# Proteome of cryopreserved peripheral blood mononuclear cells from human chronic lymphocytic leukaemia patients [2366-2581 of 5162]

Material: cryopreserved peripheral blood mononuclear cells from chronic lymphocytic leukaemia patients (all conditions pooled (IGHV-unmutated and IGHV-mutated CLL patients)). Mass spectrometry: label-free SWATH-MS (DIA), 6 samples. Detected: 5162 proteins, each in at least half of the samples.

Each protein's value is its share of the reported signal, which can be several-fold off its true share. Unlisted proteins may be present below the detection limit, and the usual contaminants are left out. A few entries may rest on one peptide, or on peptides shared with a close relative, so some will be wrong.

AP1S2 [P56377]: 65 ppm; COQ6 [Q9Y2Z9]: 65 ppm; YBX1 [P67809]: 65 ppm; VBP1 [P61758]: 65 ppm; TOR4A [Q9NXH8]: 65 ppm; MRI1 [Q9BV20]: 65 ppm; DIP2B [Q9P265]: 65 ppm; DNAJB1 [P25685]: 64 ppm; PRPSAP1 [Q14558]: 64 ppm; ERH [P84090]: 64 ppm; NUB1 [Q9Y5A7]: 64 ppm; ZC3H18 [Q86VM9]: 64 ppm; HDGFL2 [Q7Z4V5]: 64 ppm; LBR [Q14739]: 64 ppm; NADSYN1 [Q6IA69]: 64 ppm; BECN1 [Q14457]: 64 ppm; TRIM33 [Q9UPN9]: 64 ppm; GOLGA2 [Q08379]: 64 ppm; TERF2IP [Q9NYB0]: 64 ppm; MON2 [Q7Z3U7]: 64 ppm; RPL23A [P62750]: 64 ppm; METTL14 [Q9HCE5]: 64 ppm; NPEPL1 [Q8NDH3]: 64 ppm.
IQSEC1 [Q6DN90]: 64 ppm; GPN1 [Q9HCN4]: 64 ppm; SMS [P52788]: 64 ppm; SH3BGRL3 [Q9H299]: 63 ppm; DDX56 [Q9NY93]: 63 ppm; SPG7 [Q9UQ90]: 63 ppm; CSNK2B [P67870]: 63 ppm; PRAF2 [O60831]: 63 ppm; CEP170 [Q5SW79]: 63 ppm; ILVBL [A1L0T0]: 63 ppm; MEF2C [Q06413]: 63 ppm; EXOC1 [Q9NV70]: 63 ppm; DOP1B [Q9Y3R5]: 63 ppm; HDLBP [Q00341]: 63 ppm; MRPL46 [Q9H2W6]: 63 ppm; RPL19 [P84098]: 63 ppm; ATP6V1G1 [O75348]: 63 ppm; PARP14 [Q460N5]: 63 ppm; MDM1 [Q8TC05]: 63 ppm; GNG5 [P63218]: 63 ppm; DENND1C [Q8IV53]: 63 ppm; SLC35B2 [Q8TB61]: 62 ppm; SAP18 [O00422]: 62 ppm.
CLPTM1 [O96005]: 62 ppm; UBE4A [Q14139]: 62 ppm; NLE1 [Q9NVX2]: 62 ppm; SLC25A22 [Q9H936]: 62 ppm; CABIN1 [Q9Y6J0]: 62 ppm; NIF3L1 [Q9GZT8]: 62 ppm; WASHC4 [Q2M389]: 62 ppm; MYO1F [O00160]: 62 ppm; ITPR2 [Q14571]: 62 ppm; UCHL3 [P15374]: 62 ppm; UBASH3B [Q8TF42]: 62 ppm; MVD [P53602]: 62 ppm; ARPP19 [P56211]: 62 ppm; EXOC6 [Q8TAG9]: 62 ppm; CDC23 [Q9UJX2]: 62 ppm; TRIR [Q9BQ61]: 62 ppm; NSUN5 [Q96P11]: 61 ppm; LCLAT1 [Q6UWP7]: 61 ppm; BCS1L [Q9Y276]: 61 ppm; RRAS2 [P62070]: 61 ppm; ATP6V1H [Q9UI12]: 61 ppm; RPAP3 [Q9H6T3]: 61 ppm; TSSC4 [Q9Y5U2]: 61 ppm.
RPS20 [P60866]: 61 ppm; ABCF1 [Q8NE71]: 61 ppm; HSPA13 [P48723]: 61 ppm; PMF1 [Q6P1K2]: 61 ppm; RPTOR [Q8N122]: 61 ppm; CNOT6L [Q96LI5]: 61 ppm; CPSF2 [Q9P2I0]: 61 ppm; OPA3 [Q9H6K4]: 61 ppm; EIF6 [P56537]: 61 ppm; S100A10 [P60903]: 61 ppm; CTU2 [Q2VPK5]: 61 ppm; RBM4B [Q9BQ04]: 61 ppm; PICALM [Q13492]: 60 ppm; DCTPP1 [Q9H773]: 60 ppm; ABRAXAS1 [Q6UWZ7]: 60 ppm; SPTBN2 [O15020]: 60 ppm; ST14 [Q9Y5Y6]: 60 ppm; APTX [Q7Z2E3]: 60 ppm; PPOX [P50336]: 60 ppm; ZNF687 [Q8N1G0]: 60 ppm; COBLL1 [Q53SF7]: 60 ppm; EVI2B [P34910]: 60 ppm; PBDC1 [Q9BVG4]: 60 ppm.
CLIP1 [P30622]: 60 ppm; PAN2 [Q504Q3]: 60 ppm; CYC1 [P08574]: 60 ppm; RPL36 [Q9Y3U8]: 60 ppm; HARS2 [P49590]: 60 ppm; RABEP1 [Q15276]: 60 ppm; INTS3 [Q68E01]: 60 ppm; ITGAM [P11215]: 60 ppm; MAK16 [Q9BXY0]: 60 ppm; JPT2 [Q9H910]: 60 ppm; ADRM1 [Q16186]: 59 ppm; HSPBAP1 [Q96EW2]: 59 ppm; HEXA [P06865]: 59 ppm; SNX27 [Q96L92]: 59 ppm; LENG1 [Q96BZ8]: 59 ppm; PPP1R18 [Q6NYC8]: 59 ppm; ASF1A [Q9Y294]: 59 ppm; DENND4C [Q5VZ89]: 59 ppm; BMI1 [P35226]: 59 ppm; NDUFS4 [O43181]: 59 ppm; QNG1 [Q5T6V5]: 59 ppm; RPUSD2 [Q8IZ73]: 59 ppm; RABGAP1L [Q5R372]: 59 ppm.
PPP3CB [P16298]: 59 ppm; RNF20 [Q5VTR2]: 59 ppm; ARRB2 [P32121]: 59 ppm; SEC63 [Q9UGP8]: 58 ppm; PSMD10 [O75832]: 58 ppm; DNAJC2 [Q99543]: 58 ppm; MCM3AP [O60318]: 58 ppm; TIMM50 [Q3ZCQ8]: 58 ppm; PYCR2 [Q96C36]: 58 ppm; SLC15A4 [Q8N697]: 58 ppm; HLA-DQA1 [P01909]: 58 ppm; SSU72 [Q9NP77]: 58 ppm; STX4 [Q12846]: 58 ppm; FRY [Q5TBA9]: 58 ppm; RAB35 [Q15286]: 58 ppm; SNRPE [P62304]: 58 ppm; MRPL45 [Q9BRJ2]: 58 ppm; UBXN6 [Q9BZV1]: 58 ppm; XPO4 [Q9C0E2]: 58 ppm; JAK1 [P23458]: 58 ppm; COPS7B [Q9H9Q2]: 58 ppm; RIOX1 [Q9H6W3]: 58 ppm; SPATA20 [Q8TB22]: 57 ppm.
MBNL1 [Q9NR56]: 57 ppm; GTF2F1 [P35269]: 57 ppm; FAM98A [Q8NCA5]: 57 ppm; RRAGC [Q9HB90]: 57 ppm; TST [Q16762]: 57 ppm; IFIT5 [Q13325]: 57 ppm; GATM [P50440]: 57 ppm; RBBP4 [Q09028]: 57 ppm; RUNX3 [Q13761]: 57 ppm; NDUFA13 [Q9P0J0]: 57 ppm; MPST [P25325]: 57 ppm; GTPBP1 [O00178]: 57 ppm; PRKAR1A [P10644]: 56 ppm; LIG1 [P18858]: 56 ppm; IRF5 [Q13568]: 56 ppm; RASGRP2 [Q7LDG7]: 56 ppm; PPM1F [P49593]: 56 ppm; LEMD3 [Q9Y2U8]: 56 ppm; PLBD1 [Q6P4A8]: 56 ppm; NOP2 [P46087]: 56 ppm; SUGP2 [Q8IX01]: 56 ppm; HLA-DQA2 [P01906]: 56 ppm; GNPDA2 [Q8TDQ7]: 56 ppm.
GALNT7 [Q86SF2]: 56 ppm; REEP5 [Q00765]: 56 ppm; CRTC1 [Q6UUV9]: 56 ppm; RFX5 [P48382]: 56 ppm; TLR9 [Q9NR96]: 56 ppm; TP53I11 [O14683]: 56 ppm; ELOC [Q15369]: 55 ppm; PF4 [P02776]: 55 ppm; POFUT1 [Q9H488]: 55 ppm; AATF [Q9NY61]: 55 ppm; PITPNB [P48739]: 55 ppm; MED16 [Q9Y2X0]: 55 ppm; NDUFA3 [O95167]: 55 ppm; SLC2A1 [P11166]: 55 ppm; SMNDC1 [O75940]: 55 ppm; CYFIP1 [Q7L576]: 55 ppm; PTPN12 [Q05209]: 55 ppm; GLRX5 [Q86SX6]: 55 ppm; TIMM22 [Q9Y584]: 55 ppm; CWC27 [Q6UX04]: 55 ppm; INPPL1 [O15357]: 55 ppm; NCSTN [Q92542]: 55 ppm; POLR2L [P62875]: 55 ppm.
PLCB2 [Q00722]: 55 ppm; TATDN1 [Q6P1N9]: 55 ppm; RSRC2 [Q7L4I2]: 55 ppm; PHAX [Q9H814]: 55 ppm; ANKRD10 [Q9NXR5]: 54 ppm; RNF169 [Q8NCN4]: 54 ppm; EXOSC3 [Q9NQT5]: 54 ppm; THEMIS2 [Q5TEJ8]: 54 ppm; UBE2O [Q9C0C9]: 54 ppm; STRN3 [Q13033]: 54 ppm; ATL3 [Q6DD88]: 54 ppm; CDK14 [O94921]: 54 ppm; RPL18A [Q02543]: 54 ppm; YTHDC1 [Q96MU7]: 54 ppm; INTS8 [Q75QN2]: 54 ppm; MRPS22 [P82650]: 54 ppm; GTF3C4 [Q9UKN8]: 54 ppm; ADA2 [Q9NZK5]: 54 ppm; RPRD1A [Q96P16]: 54 ppm; SPTLC1 [O15269]: 54 ppm; GEMIN5 [Q8TEQ6]: 54 ppm; THG1L [Q9NWX6]: 54 ppm; ARIH1 [Q9Y4X5]: 54 ppm.
FDPS [P14324]: 54 ppm; PRRC2C [Q9Y520]: 54 ppm; TBC1D13 [Q9NVG8]: 54 ppm; INTS5 [Q6P9B9]: 54 ppm; TRAPPC6B [Q86SZ2]: 54 ppm; BCCIP [Q9P287]: 54 ppm; MBD3 [O95983]: 54 ppm; TM9SF4 [Q92544]: 54 ppm; BRMS1 [Q9HCU9]: 54 ppm.